Stationary versus exponential phase proteome of Rhodotorula toruloides on xylose [1-211 of 845]

Rhodotorula toruloides, an oleaginous yeast, was grown in batch bioreactors on xylose. Cells were sampled at 48 h, during exponential growth with excess nitrogen, and at 120 h in stationary phase after nitrogen had run out. Nitrogen limitation is the usual trigger for lipid accumulation in oleaginous yeasts. Protein levels were compared at constant total protein, so the changes reflect how the proteome is allocated.

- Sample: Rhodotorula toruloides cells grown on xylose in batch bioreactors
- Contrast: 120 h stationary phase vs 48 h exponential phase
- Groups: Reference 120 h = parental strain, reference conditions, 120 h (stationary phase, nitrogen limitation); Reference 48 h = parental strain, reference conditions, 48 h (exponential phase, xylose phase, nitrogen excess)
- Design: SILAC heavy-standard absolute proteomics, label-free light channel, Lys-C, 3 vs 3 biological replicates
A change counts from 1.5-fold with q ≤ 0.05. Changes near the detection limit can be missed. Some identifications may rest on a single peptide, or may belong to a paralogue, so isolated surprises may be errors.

Of 2898 proteins compared, 426 were higher and 419 lower in “Reference 120 h” than in “Reference 48 h”.

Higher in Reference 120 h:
gene_name	protein_id	protein_name	factor	consistent_replicates	q
RHTO_06849	M7X134	Uncharacterized protein	46x	3/3	1e-05
RHTO_04283	M7X755	NADH dehydrogenase [ubiquinone] 1 alpha subcomplex subunit 4	25x	3/3	0.0006
RHTO_00747	M7XQI3	Allergen	19x	3/3	9e-07
RHTO_07163	M7XHQ2	Uncharacterized protein	14x	3/3	4e-05
RHTO_00154	M7X5Y2	Uncharacterized protein	11x	3/3	9e-06
RHTO_07889	M7XS16	Zinc-type alcohol dehydrogenase	10x	3/3	8e-05
RHTO_07434	M7WRA8	HAM1-like N-terminal domain-containing protein	9.8x	3/3	2e-06
RHTO_03982	M7XIF3	Proteophosphoglycan ppg4	9.7x	3/3	9e-07
RHTO_05068	M7XXA4	Uncharacterized protein	9.7x	3/3	2e-06
RHTO_05460	M7WEP1	Glucose-repressible protein Grg1	9.6x	3/3	0.0002
RHTO_02024	M7XLT9	Uncharacterized protein	9x	3/3	0.0002
RHTO_02511	M7XK63	Phosphatidylethanolamine-binding protein	8.9x	3/3	0.0004
RHTO_01105	M7WUY9	Uncharacterized protein	8.6x	3/3	3e-06
RHTO_03558	M7WIH9	Proteophosphoglycan ppg4	8.5x	3/3	9e-07
RHTO_07881	M7WYS5	Uncharacterized protein	8.2x	3/3	7e-06
RHTO_03169	M7X5S2	Uncharacterized protein	7.5x	3/3	0.0002
RHTO_05268	M7WML8	SigF-like NTF2-like domain-containing protein	7.4x	3/3	6e-05
RHTO_04675	M7X2D9	Hva1_TUDOR domain-containing protein	7.3x	3/3	7e-05
RHTO_04685	M7X2E8	Alcohol dehydrogenase	7.3x	3/3	6e-06
RHTO_01370	M7XNG2	Catalase	7.2x	3/3	1e-05
RHTO_00290	M7WZ08	Protein rds1	6.1x	3/3	3e-05
RHTO_05399	M7WF27	Uncharacterized protein	6x	3/3	2e-06
RHTO_03997	M7XIG5	Uncharacterized protein	6x	3/3	0.0002
RHTO_03397	M7XJZ1	Proteophosphoglycan ppg4	6x	3/3	2e-06
RHTO_05461	M7XFJ5	Glucose-repressible protein Grg1	5.9x	3/3	2e-06
RHTO_07880	M7XGK6	CsbD-like family protein	5.8x	3/3	1e-05
RHTO_02711	M7X4E8	Uncharacterized protein	5.7x	3/3	3e-05
RHTO_02544	M7WRA4	Protein of glutathione-dependent formaldehyde-activating protein family	5.3x	3/3	0.0001
RHTO_06683	M7XD67	Uncharacterized protein	5.3x	3/3	0.0007
RHTO_00203	M7X6U4	Allergen	5.2x	3/3	0.0002
RHTO_00086	M7XZA9	Uncharacterized protein	5.2x	3/3	1e-05
RHTO_07415	M7XS69	Protein of Uncharacterized protein family UPF0390	4.9x	3/3	0.0003
RHTO_03699	M7WQK2	60S ribosomal protein l28	4.9x	3/3	7e-06
RHTO_00661	M7WPB5	Zinc alcohol dehydrogenase	4.7x	3/3	4e-06
RHTO_06422	M7X3Z8	YT521-B-like splicing factor	4.5x	3/3	0.0008
RHTO_06020	M7X123	Class II aldolase/adducin domain containing protein	4.5x	3/3	2e-06
RHTO_00694	M7WX33	Fasciclin domain family protein	4.5x	3/3	0.0006
RHTO_00183	M7X6S8	Proteophosphoglycan ppg4	4.5x	3/3	4e-06
RHTO_07625	M7XSU5	mRNA stability protein	4.4x	3/3	7e-06
RHTO_03834	M7WPP3	Uncharacterized protein	4.3x	3/3	1e-05
RHTO_01349	M7WMG6	Lactam utilization protein LamB	4.3x	3/3	7e-05
RHTO_02536	M7XK90	Saccharopine dehydrogenase / Homospermidine synthase family protein	4.3x	3/3	4e-05
RHTO_00031	M7XZ62	Uncharacterized protein	4.2x	3/3	1e-05
RHTO_01678	M7XN47	Uncharacterized protein	4.2x	3/3	1e-05
RHTO_06149	M7X211	NmrA-like domain containing protein	4.1x	3/3	3e-06
RHTO_00826	M7WPS8	DUF221 domain containing protein	4.1x	3/3	0.0001
RHTO_04781	M7WVH9	ThiJ/PfpI domain protein	4.1x	3/3	1e-06
RHTO_02467	M7WS13	Uncharacterized protein	4.1x	3/3	1e-05
RHTO_01716	M7WUA7	Bifunctional dihydroflavonol 4-reductase/flavanone 4-reductase	4x	3/3	0.03
RHTO_05768	M7WLD5	Isocitrate lyase	3.9x	3/3	2e-06
RHTO_07593	M7WYW5	Uncharacterized protein	3.9x	3/3	2e-05
RHTO_00777	M7XQL2	D-4,5 unsaturated beta-glucuronyl hydrolase, glycoside hydrolase family 88 protein	3.9x	3/3	0.0006
RHTO_01389	M7WMM0	Lipase, class 3	3.9x	3/3	0.003
RHTO_02581	M7XKD8	Histone H1/H5	3.8x	3/3	7e-06
RHTO_08131	M7XRE2	Short-chain dehydrogenase/reductase SDR family protein	3.8x	3/3	5e-05
RHTO_05516	M7XFN9	Urease	3.7x	3/3	0.001
RHTO_04747	M7XWD9	Quinone oxidoreductase	3.6x	3/3	0.0009
RHTO_03293	M7XNS0	Mitochondrial inner membrane protein 1	3.6x	3/3	7e-05
RHTO_00218	M7X6V7	Calcium/calmodulin-dependent protein kinase kinase	3.5x	2/2	0.006
RHTO_06401	M7XE25	Protein kinase domain-containing protein	3.5x	2/2	7e-05
RHTO_04671	M7WV71	Dipeptidase	3.5x	3/3	0.0001
RHTO_06123	M7XJR5	Endothelin-converting enzyme, metalloendopeptidase	3.5x	3/3	3e-05
RHTO_01534	M7XCH4	PH domain containing protein	3.4x	3/3	2e-06
RHTO_00225	M7WYV4	Glutathione peroxidase	3.4x	3/3	2e-05
RHTO_02653	M7WS47	Histone H5 family protein	3.3x	3/3	0.0002
RHTO_03874	M7WPU1	Gly-Xaa carboxypeptidase	3.3x	3/3	4e-05
RHTO_05527	M7X5K5	Uncharacterized protein	3.3x	3/3	0.01
RHTO_06370	M7X226	Uncharacterized protein	3.3x	3/3	1e-05
RHTO_07813	M7XRU1	Saccharopepsin	3.2x	3/3	9e-06
RHTO_03915	M7WHC9	ATP citrate synthase	3.1x	3/3	2e-06
RHTO_06504	M7X3R5	Beta-lactamase-like protein	3.1x	3/3	4e-06
RHTO_00609	M7X753	Ubiquitin-like domain-containing protein	3.1x	3/3	7e-05
RHTO_03098	M7X5K1	Alcohol dehydrogenase	3.1x	3/3	0.0001
RHTO_02266	M7XL37	Amidase family protein	3x	3/3	6e-05
RHTO_03763	M7WQ15	Thioredoxin	3x	3/3	2e-06
RHTO_06926	M7WTH2	PH domain containing protein	3x	3/3	2e-06
RHTO_00503	M7X7K1	Proteophosphoglycan ppg4	3x	3/3	0.004
RHTO_00769	M7WX98	HAD-superfamily hydrolase, subfamily IIB	2.9x	3/3	2e-06
RHTO_00397	M7XPW4	Acyl-CoA dehydrogenase	2.9x	3/3	6e-05
RHTO_06344	M7X207	Blue-light-inducible Bli-3 protein	2.9x	3/3	3e-06
RHTO_01434	M7WMQ2	Uncharacterized protein	2.9x	3/3	0.02
RHTO_01200	M7WVV7	Stomatin family protein	2.9x	3/3	0.0002
RHTO_01391	M7XD95	Salivary gland secretion 1	2.8x	3/3	0.01
RHTO_05382	M7WMD1	Peptidase S8 family protein	2.8x	3/3	5e-05
RHTO_06085	M7X188	Bulb-type lectin domain containing protein	2.8x	3/3	0.0001
RHTO_07138	M7XHM9	Sterol 3-beta-glucosyltransferase	2.8x	3/3	0.02
RHTO_07106	M7WS38	Acetyl-CoA hydrolase	2.8x	3/3	3e-06
RHTO_04526	M7X6P0	Phospholipase	2.8x	3/3	4e-05
RHTO_04227	M7WGW3	Uncharacterized protein	2.8x	3/3	0.0001
RHTO_04759	M7X393	C2 domain protein	2.8x	3/3	7e-05
RHTO_00613	M7X7W6	Alpha-mannosidase, glycoside hydrolase family 38 protein	2.7x	3/3	9e-06
RHTO_02628	M7WS17	Pyruvate carboxylase	2.7x	3/3	2e-06
RHTO_04043	M7WNY6	Histone H3	2.7x	3/3	3e-05
RHTO_04262	M7XH64	DNA-directed RNA polymerase subunit	2.7x	2/2	0.004
RHTO_01903	M7WLQ0	Carnitine O-acetyltransferase	2.7x	3/3	2e-05
RHTO_04400	M7X6U1	Proteophosphoglycan ppg4	2.7x	3/3	0.003
RHTO_03317	M7XJQ7	Uncharacterized protein	2.7x	3/3	0.0001
RHTO_07983	M7WXP2	DNA-directed RNA polymerase subunit	2.7x	3/3	0.0002
RHTO_06514	M7X3S2	Uncharacterized protein	2.7x	3/3	2e-06
RHTO_04135	M7WP13	Arylacetamide deacetylase-like 2	2.6x	3/3	0.0001
RHTO_04167	M7WGR5	Rho GTPase-activating protein	2.6x	3/3	0.002
RHTO_04648	M7XKQ9	Rho GTPase	2.6x	3/3	0.01
RHTO_03467	M7WQC6	DUF985 and Cupin, RmlC-type domain protein	2.6x	3/3	0.02
RHTO_03853	M7WQ96	Acyl-CoA-binding protein, ACBP	2.6x	3/3	6e-06
RHTO_04955	M7X3W3	Amidase	2.6x	3/3	0.01
RHTO_01459	M7WMR9	Malate synthase	2.5x	3/3	7e-06

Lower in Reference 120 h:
gene	accession	protein	factor	consistent_replicates	q
RHTO_06468	M7WKI7	Inositol-3-phosphate synthase	18x	3/3	1e-06
RHTO_02029	M7XLU4	Galactose-proton symport	8.1x	2/2	0.0009
RHTO_01252	M7WNB5	C-22 sterol desaturase	6.5x	3/3	3e-05
RHTO_07236	M7WSF3	Phenazine biosynthesis PhzC/PhzF family protein	5.6x	3/3	3e-05
RHTO_01498	M7WUV4	Cystathionine gamma-lyase	5.6x	2/2	0.0004
RHTO_06445	M7WDC1	Ribonucleoside-diphosphate reductase	5.5x	3/3	8e-06
RHTO_01070	M7WW56	Ribonucleoside-diphosphate reductase subunit M2	5.2x	2/2	0.05
RHTO_03685	M7WQ21	MFS monosaccharide transporter	5x	3/3	1e-05
RHTO_00055	M7WYC5	Chromosome segregation protein, Pcs1	4.7x	2/2	0.002
RHTO_02697	M7X3Q5	Elongation factor 3	4.6x	3/3	9e-07
RHTO_07844	M7XGH5	D-arabinitol dehydrogenase	4.5x	3/3	9e-07
RHTO_07832	M7WQY2	DNA helicase	4.3x	3/3	3e-05
RHTO_06555	M7X3P9	Aldo/keto reductase	4.2x	3/3	0.0003
RHTO_04906	M7X343	Endonuclease	4.2x	2/2	0.002
RHTO_04829	M7X3H1	DNA ligase	4.2x	3/3	0.03
RHTO_06677	M7WCM6	DNA topoisomerase 2	4x	3/3	0.0009
RHTO_06769	M7X0T7	Sulfite reductase (NADPH) flavoprotein alpha-component	4x	3/3	7e-05
RHTO_01119	M7WVM6	DNA helicase	3.9x	3/3	0.0002
RHTO_02327	M7XLG2	DNA helicase	3.9x	3/3	3e-05
RHTO_01913	M7WLR1	Jumonji family transcription factor	3.8x	2/2	0.02
RHTO_05437	M7WMI2	ABC bile acid transporter	3.8x	2/2	0.003
RHTO_01781	M7WTW7	DNA helicase	3.6x	3/3	5e-05
RHTO_01211	M7WV75	DNA/RNA helicase, DEAD/DEAH box type	3.5x	3/3	5e-05
RHTO_01970	M7WT79	Xylitol dehydrogenase	3.5x	3/3	9e-07
RHTO_03922	M7XIA4	Elongation factor 1-gamma	3.5x	3/3	4e-06
MEF1	M7X2J1	Elongation factor G, mitochondrial	3.5x	3/3	3e-05
RHTO_01131	M7WV08	DnaJ family protein	3.4x	2/2	0.0001
RHTO_02583	M7WRW9	ABC transporter	3.2x	3/3	0.0006
RHTO_01523	M7WUX7	Ribosome biogenesis protein Sqt1	3.2x	3/3	0.002
RHTO_01629	M7XCQ6	L-iditol 2-dehydrogenase	3.2x	3/3	4e-06
RHTO_01695	M7WUU3	Adenosylhomocysteinase	3.1x	3/3	1e-06
RHTO_04202	M7WNP6	TPR repeat containing protein	3.1x	3/3	0.0006
RHTO_02103	M7WL87	Thioredoxin fold domain protein	3.1x	2/2	0.001
RHTO_00671	M7WPC2	Cell division control protein Cdc28	3.1x	3/3	3e-05
RHTO_03865	M7WHV7	Cytochrome P450, family 51 (Sterol 14-demethylase)	3.1x	3/3	9e-06
RHTO_05841	M7X4J0	60S ribosomal export protein NMD3	3.1x	2/2	0.006
RHTO_04405	M7X6U6	Isoleucyl-trna synthetase	3.1x	3/3	2e-06
INT6	M7WQJ2	Eukaryotic translation initiation factor 3 subunit E	3x	3/3	2e-05
RHTO_07364	M7X0J9	Ribosome assembly protein 1	3x	3/3	3e-05
RHTO_01473	M7WUT3	DNA helicase	2.8x	2/2	0.05
RHTO_00205	M7WYU1	Biotin synthase	2.8x	3/3	3e-05
RHTO_02531	M7XK83	Valyl-tRNA synthetase	2.8x	3/3	6e-06
RHTO_07080	M7WZ44	S-adenosylmethionine synthase	2.8x	3/3	2e-06
RHTO_06566	M7WKD9	AAA family ATPase	2.7x	2/2	0.004
RHTO_01304	M7XE43	Eukaryotic translation initiation factor 3 subunit F	2.7x	2/2	3e-05
RHTO_05578	M7WLB2	Glutathione transferase omega-1	2.7x	2/2	5e-05
RHTO_00847	M7XQR9	Mitochondrial large subunit ribosomal protein L45	2.7x	3/3	0.0002
RHTO_00373	M7X791	L-xylulose reductase	2.7x	3/3	2e-06
RHTO_05999	M7XEB1	Sidoreflexin	2.7x	3/3	0.0006
RHTO_02590	M7WJI1	Farnesyl-diphosphate farnesyltransferase	2.7x	3/3	3e-05
RHTO_04741	M7WVD8	ATP-dependent rna helicase ded1	2.7x	3/3	0.003
RHTO_04958	M7XX15	Lipid particle protein	2.6x	3/3	0.0004
RHTO_05717	M7X4L2	DnaJ and TPR domain containing protein	2.6x	3/3	0.0003
RHTO_07483	M7WYH9	Thymidylate synthase	2.6x	3/3	0.003
RHTO_04417	M7WMW9	GTPase inhibitor	2.6x	2/2	0.007
RHTO_03740	M7WQP6	60S ribosomal protein	2.6x	2/2	0.001
RHTO_00239	M7X655	dCMP deaminase	2.6x	3/3	0.002
RHTO_07979	M7WX04	DNA primase large subunit	2.6x	2/2	0.006
RHTO_03939	M7WPV3	Cytokinin riboside 5-monophosphate phosphoribohydrolase LOG family protein	2.6x	2/2	0.0002
RHTO_05220	M7XGN6	Glutathione S-transferase	2.5x	2/2	0.04
RHTO_01591	M7WTX5	Integral membrane protein, DUF1295 family protein	2.5x	3/3	0.01
RHTO_00949	M7WWH0	Pyridoxal 4-dehydrogenase	2.5x	3/3	2e-06
RHTO_04928	M7XWZ2	Translational activator	2.5x	3/3	0.0001
RHTO_04566	M7XVW7	Ketol-acid reductoisomerase	2.5x	3/3	2e-06
RHTO_00690	M7WWD9	DNA primase	2.5x	3/3	0.0007
RHTO_02605	M7WJJ6	L-lactate dehydrogenase (Cytochrome)	2.5x	3/3	0.0001
RHTO_00602	M7XQJ0	Aldo-keto reductase	2.5x	3/3	0.004
RHTO_01960	M7WT69	Phenylalanine ammonia-lyase	2.4x	3/3	0.0001
RHTO_03468	M7WIC0	50S ribosomal protein l1	2.4x	3/3	6e-05
RHTO_01574	M7XCK8	C2H2 finger and ankyrin domain protein	2.4x	3/3	0.001
RHTO_04820	M7X2U1	Protein Hgh1	2.4x	3/3	0.0003
RHTO_00236	M7XZP5	UDP-glucose:glycoprotein glucosyltransferase	2.4x	3/3	0.009
RHTO_01853	M7WLK5	Mitochondrial endonuclease	2.4x	3/3	6e-05
RHTO_00355	M7WZ63	Protein arginine N-methyltransferase	2.4x	3/3	0.002
RHTO_06780	M7X097	Elongation factor 3	2.4x	3/3	6e-05
RHTO_06171	M7WUA2	Tyrosine--tRNA ligase	2.4x	3/3	0.0004
RHTO_02079	M7XM07	Adenylyl-sulfate kinase	2.4x	3/3	2e-06
RHTO_07284	M7X0B3	Cation-transporting ATPase	2.4x	3/3	8e-05
RHTO_06022	M7XUU6	ATP-binding cassette, sub-family E, member 1	2.4x	3/3	3e-06
RHTO_04481	M7X6K7	30S ribosomal protein s10	2.3x	3/3	2e-05
RHTO_05715	M7WLS9	Protein arginine N-methyltransferase 1	2.3x	3/3	5e-06
RHTO_06569	M7WCT9	Expansin family protein	2.3x	3/3	0.0001
RHTO_03435	M7WR12	Preprotein translocase subunit YidC	2.3x	3/3	6e-05
RHTO_06598	M7WJP3	Eukaryotic translation initiation factor 3 subunit K	2.3x	3/3	8e-05
RHTO_04904	M7XLG8	Large subunit ribosomal protein L4	2.3x	3/3	0.0001
RHTO_02828	M7X4R4	mRNA processing-related protein	2.3x	3/3	0.0002
RHTO_07185	M7WZD3	CBS and PB1 domain containing protein	2.3x	3/3	7e-05
RHTO_05195	M7XGL7	Uncharacterized protein	2.3x	2/2	0.002
RHTO_02144	M7WK67	37S ribosomal protein s5	2.3x	2/2	0.0004
NIP1	M7WNK5	Eukaryotic translation initiation factor 3 subunit C	2.3x	3/3	6e-06
RHTO_03988	M7X8E9	Acetolactate synthase small subunit	2.3x	3/3	2e-05
RHTO_06367	M7XVU3	DNA polymerase alpha subunit A	2.3x	3/3	0.002
RHTO_02113	M7WL95	Sulfite reductase (NADPH) hemoprotein beta-component	2.3x	3/3	4e-06
RHTO_00410	M7WZB1	50S ribosomal protein l15	2.3x	3/3	0.0001
RHTO_00758	M7XF64	Mitochondrial large subunit ribosomal protein L49	2.3x	3/3	0.007
MET3	M7WG58	Sulfate adenylyltransferase	2.3x	3/3	6e-06
RHTO_03200	M7X558	Mitochondrial import inner membrane translocase subunit TIM54	2.2x	3/3	0.0002
RHTO_03187	M7XYS1	Zinc finger protein 622	2.2x	3/3	0.0001
RHTO_01003	M7XEL5	Proteophosphoglycan 5	2.2x	3/3	0.004
RHTO_03075	M7WXL1	Aryl-alcohol dehydrogenase	2.2x	3/3	9e-06
RHTO_07691	M7WXM9	5-methyltetrahydropteroyltriglutamate-homocysteine S-methyltransferase	2.2x	3/3	3e-06
RHTO_06981	M7WTL5	50S ribosomal protein l19	2.2x	3/3	2e-05
RHTO_07202	M7XTB2	Inosine triphosphate pyrophosphatase	2.2x	3/3	0.002
RHTO_05117	M7WWF7	Peroxiredoxin (Alkyl hydroperoxide reductase subunit C)	2.2x	3/3	6e-06
RHTO_03963	M7X8C7	Xylose reductase	2.2x	3/3	3e-06

Proteins for DNA replication are lower in stationary phase, including several DNA helicases, DNA ligase, DNA topoisomerase 2 and both ribonucleotide reductase subunits. Stress-associated proteins such as catalase, thioredoxin and glucose-repressible Grg1 are higher. Xylitol dehydrogenase and D-arabinitol dehydrogenase also fall.